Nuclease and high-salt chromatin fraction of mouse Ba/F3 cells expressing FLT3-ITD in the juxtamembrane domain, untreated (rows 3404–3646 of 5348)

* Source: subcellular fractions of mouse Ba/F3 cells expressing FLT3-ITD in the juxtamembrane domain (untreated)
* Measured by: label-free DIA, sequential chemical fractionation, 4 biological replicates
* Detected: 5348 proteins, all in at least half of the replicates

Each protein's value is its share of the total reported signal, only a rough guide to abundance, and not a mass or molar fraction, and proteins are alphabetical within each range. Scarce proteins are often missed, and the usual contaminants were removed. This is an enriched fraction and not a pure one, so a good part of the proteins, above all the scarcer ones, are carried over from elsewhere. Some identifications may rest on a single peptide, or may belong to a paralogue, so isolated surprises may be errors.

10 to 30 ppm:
Gene name	Name	Annotated in
Abcb8	Mitochondrial potassium channel ATP-binding subunit	mitochondrion
Abi1	Abl interactor 1	cytoplasm and nucleus
Adck5	Uncharacterized aarF domain-containing protein kinase 5	membrane
Adk	Adenosine kinase	nucleus and cytoplasm
Aff1	AF4/FMR2 family member 1	nucleus
Aff3	AF4/FMR2 family member 3	nucleus
Aimp2	Aminoacyl tRNA synthase complex-interacting multifunctional protein 2	cytoplasm and cytosol
Ap3b1	AP-3 complex subunit beta-1	cytoplasmic vesicle and clathrin-coated vesicle membrane
Ap3m1	AP-3 complex subunit mu-1	Golgi and cytoplasmic vesicle membrane
Aptx	Aprataxin	nucleus and nucleoplasm
Arhgef6	Rho guanine nucleotide exchange factor 6	cell projection and lamellipodium
Arhgef7	Rho guanine nucleotide exchange factor 7	cell junction and focal adhesion
Arrb1	Beta-arrestin-1	cytoplasm and nucleus
Ascc2	Activating signal cointegrator 1 complex subunit 2	nucleus
Ascc3	Activating signal cointegrator 1 complex subunit 3	nucleus and cytoplasm
Atp6v1b2	V-type proton ATPase subunit B, brain isoform	apical cell membrane and melanosome
Atp9b	Probable phospholipid-transporting ATPase IIB	Golgi
B4galt7	Beta-1,4-galactosyltransferase 7	Golgi
Btk	Tyrosine-protein kinase BTK	cytoplasm and cell membrane
Capns1	Calpain small subunit 1	cytoplasm and cell membrane
Ccdc127	Coiled-coil domain-containing protein 127	
Ccdc51	Mitochondrial potassium channel	mitochondrion
Ccnq	Cyclin-Q	
Ccnt2	Cyclin-T2	cytoplasm and perinuclear region
Cdyl	Chromodomain Y-like protein	nucleus and chromosome
Celsr3	Cadherin EGF LAG seven-pass G-type receptor 3	cell membrane
Cemip2	Cell surface hyaluronidase	cell membrane
Cers2	Ceramide synthase 2	endoplasmic reticulum
Chd6	Chromodomain-helicase-DNA-binding protein 6	nucleus and nucleoplasm
Cic	Protein capicua homolog	nucleus
Cit	Citron Rho-interacting kinase	cytoplasm
Ckap2l	Cytoskeleton-associated protein 2-like	cytoplasm and cytoskeleton
Cnpy3	Protein canopy homolog 3	endoplasmic reticulum
Coa5	Cytochrome c oxidase assembly factor 5	
Commd7	COMM domain-containing protein 7	cytoplasmic vesicle
Cox14	Cytochrome c oxidase assembly protein COX14	mitochondrion
Cox16	Cytochrome c oxidase assembly protein COX16 homolog, mitochondrial	mitochondrion
Cyp20a1	Cytochrome P450 20A1	membrane
Dctn3	Dynactin subunit 3	cytoplasm and cytoskeleton
Dctn6	Dynactin subunit 6	cytoplasm and cytoskeleton
Ddx20	Probable ATP-dependent RNA helicase DDX20	cytoplasm and nucleus
Dffa	DNA fragmentation factor subunit alpha	cytoplasm
Dglucy	D-glutamate cyclase, mitochondrial	mitochondrion
Diaph2	Protein diaphanous homolog 2	
Dtx3l	E3 ubiquitin-protein ligase DTX3L	cytoplasm and nucleus
Eaf1	ELL-associated factor 1	nucleus and cajal body
EEF1AKNMT		
Eif1	Eukaryotic translation initiation factor 1	cytoplasm
Eif4a2	Eukaryotic initiation factor 4A-II	
Eif5	Eukaryotic translation initiation factor 5	cytoplasm
Enah	Protein enabled homolog	cytoplasm and cytoskeleton
Ercc6l	DNA excision repair protein ERCC-6-like	chromosome and centromere
Exd2	Exonuclease 3'-5' domain-containing protein 2	mitochondrion and nucleus
Exoc2	Exocyst complex component 2	midbody and midbody ring
Fbxl19	F-box/LRR-repeat protein 19	
Fis1	Mitochondrial fission 1 protein	mitochondrion and peroxisome
Fkrp	Ribitol 5-phosphate transferase FKRP	Golgi and secreted
Fut7	Alpha-(1,3)-fucosyltransferase 7	Golgi
G2e3	G2/M phase-specific E3 ubiquitin-protein ligase	nucleus and nucleolus
Gba2	Non-lysosomal glucosylceramidase	endoplasmic reticulum and Golgi
Gbf1	Golgi-specific brefeldin A-resistance guanine nucleotide exchange factor 1	Golgi and endoplasmic reticulum
Gemin2	Gem-associated protein 2	nucleus and gem
Gins2	DNA replication complex GINS protein PSF2	nucleus and chromosome
Gkn1	Gastrokine-1	secreted and cytoplasmic granule
Golim4	Golgi integral membrane protein 4	Golgi and endosome membrane
Gpat4	Glycerol-3-phosphate acyltransferase 4	endoplasmic reticulum
Gpr89a		
Grk2	Beta-adrenergic receptor kinase 1	cytoplasm and cell membrane
Herc1		
Hexim1	Protein HEXIM1	nucleus and cytoplasm
Higd1a	HIG1 domain family member 1A, mitochondrial	mitochondrion
Hjurp	Holliday junction recognition protein	nucleus and nucleolus
Hsbp1	Heat shock factor-binding protein 1	nucleus
Hsd17b7	3-keto-steroid reductase/17-beta-hydroxysteroid dehydrogenase 7	endoplasmic reticulum
Hspa4	Heat shock 70 kDa protein 4	cytoplasm
Ice2	Little elongation complex subunit 2	nucleus
Igf1r	Insulin-like growth factor 1 receptor	cell membrane
Il2ra	Interleukin-2 receptor subunit alpha	membrane
Ints6l	Integrator complex subunit 6-like	
Ipo4	Importin-4	cytoplasm and nucleus
Irf2bp1	Interferon regulatory factor 2-binding protein 1	nucleus
Irf2bpl	Probable E3 ubiquitin-protein ligase IRF2BPL	nucleus
Isoc1	Isochorismatase domain-containing protein 1	
Ist1	IST1 homolog	cytoplasmic vesicle and cytoplasm
Itgal	Integrin alpha-L	cell membrane
Itm2b	Integral membrane protein 2B	Golgi and cell membrane
Itm2c	Integral membrane protein 2C	lysosome and cell membrane
Ivns1abp	Influenza virus NS1A-binding protein homolog	cytoplasm and cytoskeleton
Kansl2	KAT8 regulatory NSL complex subunit 2	nucleus and mitochondrion
Kif18a	Kinesin-like protein KIF18A	cell projection and ruffle
Lamp1	Lysosome-associated membrane glycoprotein 1	lysosome and endosome membrane
Lamtor2	Ragulator complex protein LAMTOR2	late endosome membrane and lysosome
Lancl2	LanC-like protein 2	nucleus and cytoplasm
Lin54	Protein lin-54 homolog	nucleus
Lipt2	Octanoyl-[acyl-carrier-protein]:protein N-octanoyltransferase LIPT2, mitochondrial	mitochondrion
Lrif1	Ligand-dependent nuclear receptor-interacting factor 1	chromosome and nucleus
Lrrk1	Leucine-rich repeat serine/threonine-protein kinase 1	cytoplasm and cell membrane
Maco1	Macoilin	rough endoplasmic reticulum membrane and nucleus
Manba	Beta-mannosidase	lysosome
Mapkbp1	Mitogen-activated protein kinase-binding protein 1	cytoplasm and nucleus
Mboat1	Membrane-bound glycerophospholipid O-acyltransferase 1	endoplasmic reticulum
Mcph1	Microcephalin	cytoplasm and cytoskeleton
Med29	Mediator of RNA polymerase II transcription subunit 29	nucleus
Med7	Mediator of RNA polymerase II transcription subunit 7	nucleus
Mettl15	12S rRNA N(4)-cytidine methyltransferase METTL15	mitochondrion
Mfn2	Mitofusin-2	mitochondrion
Mgme1	Mitochondrial genome maintenance exonuclease 1	mitochondrion
Mllt6		
Mospd1	Motile sperm domain-containing protein 1	endoplasmic reticulum and Golgi
Mrpl57	Large ribosomal subunit protein mL63	mitochondrion
Mtmr3	Phosphatidylinositol-3,5-bisphosphate 3-phosphatase MTMR3	cytoplasm and cytosol
Mutyh	Adenine DNA glycosylase	nucleus and mitochondrion
Myo5a	Unconventional myosin-Va	
Mzt2	Mitotic-spindle organizing protein 2	cytoplasm and cytoskeleton
Ncoa4	Nuclear receptor coactivator 4	cytoplasmic vesicle and autophagosome
Ncoa6	Nuclear receptor coactivator 6	nucleus
Ndc80	Kinetochore protein NDC80 homolog	nucleus and chromosome
Nde1	Nuclear distribution protein nudE homolog 1	cytoplasm and cytoskeleton
Neil1	Endonuclease 8-like 1	cytoplasm and cytoskeleton
Ngrn	Neugrin	nucleus and secreted
Nmnat1	Nicotinamide/nicotinic acid mononucleotide adenylyltransferase 1	nucleus and cytoplasm
Nmnat3	Nicotinamide/nicotinic acid mononucleotide adenylyltransferase 3	mitochondrion
Noa1	Nitric oxide-associated protein 1	mitochondrion
Nucks1	Nuclear ubiquitous casein and cyclin-dependent kinase substrate 1	nucleus and chromosome
Nudt8	Mitochondrial coenzyme A diphosphatase NUDT8	mitochondrion
Parp16	Protein mono-ADP-ribosyltransferase PARP16	endoplasmic reticulum
Pars2	Probable proline--tRNA ligase, mitochondrial	mitochondrion
Pbx3	Pre-B-cell leukemia transcription factor 3	nucleus
Pdap1	28 kDa heat- and acid-stable phosphoprotein	
Pdcd4	Programmed cell death protein 4	nucleus and cytoplasm
Pde12	2',5'-phosphodiesterase 12	mitochondrion
Peak1	Inactive tyrosine-protein kinase PEAK1	cytoplasm and cytoskeleton
Pecr	Peroxisomal trans-2-enoyl-CoA reductase	peroxisome
Pex1	Peroxisomal ATPase PEX1	cytoplasm and cytosol
Pex5	Peroxisomal targeting signal 1 receptor	cytoplasm and cytosol
Pias4	E3 SUMO-protein ligase PIAS4	nucleus and pml body
Pkmyt1	Membrane-associated tyrosine- and threonine-specific cdc2-inhibitory kinase	endoplasmic reticulum and Golgi
Polg2	DNA polymerase subunit gamma-2	mitochondrion
Polr2k	DNA-directed RNA polymerases I, II, and III subunit RPABC4	nucleus and nucleolus
Polr3f	DNA-directed RNA polymerase III subunit RPC6	nucleus
Pomgnt1	Protein O-linked-mannose beta-1,2-N-acetylglucosaminyltransferase 1	Golgi
Pomk	Protein O-mannose kinase	endoplasmic reticulum
Pon3	Serum paraoxonase/lactonase 3	secreted and extracellular space
Ppp2r5c	Serine/threonine-protein phosphatase 2A 56 kDa regulatory subunit gamma isoform	nucleus and chromosome
Ppp3ca	Protein phosphatase 3 catalytic subunit alpha	cytoplasm and cell membrane
Ppp3r1	Calcineurin subunit B type 1	cytoplasm and cytosol
Pprc1	Peroxisome proliferator-activated receptor gamma coactivator-related protein 1	nucleus
Pptc7	Protein phosphatase PTC7 homolog	mitochondrion
Prkar1a	cAMP-dependent protein kinase type I-alpha regulatory subunit	cell membrane
Prkar2b	cAMP-dependent protein kinase type II-beta regulatory subunit	cytoplasm and cell membrane
Prorsd1	Prolyl-tRNA synthetase associated domain-containing protein 1	
Prr14	Proline-rich protein 14	chromosome and nucleus
Psme3	Proteasome activator complex subunit 3	nucleus and cytoplasm
Ptdss2	Phosphatidylserine synthase 2	endoplasmic reticulum and membrane
Ptpn11	Tyrosine-protein phosphatase non-receptor type 11	cytoplasm
Ptpn12	Tyrosine-protein phosphatase non-receptor type 12	cytoplasm and cell junction
Rab11fip1	Rab11 family-interacting protein 1	recycling endosome and cytoplasmic vesicle
Recql	ATP-dependent DNA helicase Q1	nucleus
Rfxap	Regulatory factor X-associated protein	nucleus
Rpf1	Ribosome production factor 1	nucleus and nucleolus
Rps6ka4	Ribosomal protein S6 kinase alpha-4	nucleus
S100a10	Protein S100-A10	
S100a8	Protein S100-A8	secreted and cytoplasm
Sbf1	Myotubularin-related protein 5	cytoplasm and perinuclear region
Scap	Sterol regulatory element-binding protein cleavage-activating protein	endoplasmic reticulum and Golgi
Selenon	Selenoprotein N	endoplasmic reticulum
Sep-10		
Serpinf1	Pigment epithelium-derived factor	secreted and melanosome
Setd5	Histone-lysine N-methyltransferase SETD5	nucleus and chromosome
Sh3kbp1	SH3 domain-containing kinase-binding protein 1	cytoplasm and cytoskeleton
Shc1	SHC-transforming protein 1	cytoplasm and cell junction
Slc25a23	Mitochondrial adenyl nucleotide antiporter SLC25A23	mitochondrion
Slc25a30	Kidney mitochondrial carrier protein 1	mitochondrion
Slc25a46	Mitochondrial outer membrane protein SLC25A46	mitochondrion
Slc37a4		
Slc7a5	Large neutral amino acids transporter small subunit 1	apical cell membrane and cell membrane
Slx4ip	Protein SLX4IP	
Snap29	Synaptosomal-associated protein 29	cytoplasm and Golgi
Snap47	Synaptosomal-associated protein 47	endomembrane system and cytoplasm
Snrpb	Small nuclear ribonucleoprotein-associated protein B	cytoplasm and cytosol
Ssu72	RNA polymerase II subunit A C-terminal domain phosphatase SSU72	nucleus and cytoplasm
St6galnac4	Alpha-N-acetyl-neuraminyl-2,3-beta-galactosyl-1,3-N-acetyl-galactosaminide alpha-2,6-sialyltransferase	Golgi
Stk24	Serine/threonine-protein kinase 24	cytoplasm and nucleus
Stxbp5	Syntaxin-binding protein 5	cytoplasm and cell membrane
Taf1b	TATA box-binding protein-associated factor RNA polymerase I subunit B	nucleus and nucleolus
Tapt1	Transmembrane anterior posterior transformation protein 1	cytoplasm and cytoskeleton
Tbc1d20	TBC1 domain family member 20	membrane
Tdrd3	Tudor domain-containing protein 3	cytoplasm and nucleus
Tm6sf1	Transmembrane 6 superfamily member 1	lysosome
Tmbim6	Bax inhibitor 1	endoplasmic reticulum
Tmem201	Transmembrane protein 201	nucleus
Tmf1	TATA element modulatory factor	cytoplasm and nucleus
Tmlhe	Trimethyllysine dioxygenase, mitochondrial	mitochondrion
Top1mt	DNA topoisomerase I, mitochondrial	mitochondrion
Top3b	DNA topoisomerase 3-beta-1	
Tpd52l2	Tumor protein D54	
Tpm4	Tropomyosin alpha-4 chain	cytoplasm and cytoskeleton
Tpt1	Translationally-controlled tumor protein	cytoplasm
Trappc3	Trafficking protein particle complex subunit 3	Golgi and endoplasmic reticulum
Trmt11	tRNA (guanine(10)-N(2))-methyltransferase TRMT11	cytoplasm
Uba2	SUMO-activating enzyme subunit 2	cytoplasm and nucleus
Ubqln2	Ubiquilin-2	cytoplasm and nucleus
Uqcr11	Cytochrome b-c1 complex subunit 10	mitochondrion
Vamp3	Vesicle-associated membrane protein 3	early endosome membrane and recycling endosome membrane
Vamp7	Vesicle-associated membrane protein 7	cytoplasmic vesicle and secretory vesicle membrane
Vps35l	VPS35 endosomal protein-sorting factor-like	membrane and endosome
Vps4b	Vacuolar protein sorting-associated protein 4B	late endosome membrane
Wars2	Tryptophan--tRNA ligase, mitochondrial	mitochondrion
Washc2	WASH complex subunit 2	early endosome membrane and cell membrane
Washc4	WASH complex subunit 4	early endosome
Wdr26	WD repeat-containing protein 26	cytoplasm and nucleus
Wfs1	Wolframin	endoplasmic reticulum and cytoplasmic vesicle
Wrb		
Ywhab	14-3-3 protein beta/alpha	cytoplasm and melanosome
Zbed6	Zinc finger BED domain-containing protein 6	nucleus and nucleolus
Zbtb17	Zinc finger and BTB domain-containing protein 17	nucleus
Zc3h7a		
Zdhhc16	Palmitoyltransferase ZDHHC16	endoplasmic reticulum
Zfp217		
Zfp41	Zinc finger protein 41	nucleus
Zfp62	Zinc finger protein 62	nucleus
Zfp64	Zinc finger protein 64	nucleus
Zfx	Zinc finger X-chromosomal protein	nucleus
Zfyve27	Protrudin	recycling endosome membrane and endoplasmic reticulum
Zmat5	Zinc finger matrin-type protein 5	nucleus
Zmpste24	CAAX prenyl protease 1 homolog	endoplasmic reticulum and nucleus
Znf24	Zinc finger protein 24	nucleus
Znf385a	Zinc finger protein 385A	cytoplasm and nucleus
Znf568	Zinc finger protein 568	nucleus
Znf668	Zinc finger protein 668	nucleus
Znf771	Zinc finger protein 771	nucleus
Znrd1		
Zscan21	Zinc finger and SCAN domain-containing protein 21	nucleus

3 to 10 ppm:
Symbol	Protein	Annotated in
Cdk10	Cyclin-dependent kinase 10	cytoplasm and cytoskeleton
Cluh	Clustered mitochondria protein homolog	cytoplasm and cytoplasmic granule
Eef1e1	Eukaryotic translation elongation factor 1 epsilon-1	cytoplasm and nucleus
Galnt3	Polypeptide N-acetylgalactosaminyltransferase 3	Golgi
Nfat5	Nuclear factor of activated T-cells 5	nucleus and cytoplasm
Phf23	PHD finger protein 23	nucleus and cytoplasm
Prdx2	Peroxiredoxin-2	cytoplasm
Pxylp1	2-phosphoxylose phosphatase 1	Golgi
Surf1	Surfeit locus protein 1	mitochondrion
Zbtb44	Zinc finger and BTB domain-containing protein 44	nucleus